Title: USE1 – Unconventional SNARE in the ER 1 in Chlorocebus sabaeus

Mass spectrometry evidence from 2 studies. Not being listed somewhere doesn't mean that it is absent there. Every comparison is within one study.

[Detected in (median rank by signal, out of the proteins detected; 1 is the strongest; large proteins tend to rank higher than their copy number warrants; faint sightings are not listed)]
* Vero E6 cells [rank 3500 of 6100 (1 study)]
* Vero E6 cells (Chlorocebus sabaeus with Severe acute respiratory syndrome coronavirus 2) [rank 3800 of 6100 (1 study)]
* COS-7 cells [rank 4900 of 7900 (1 study)]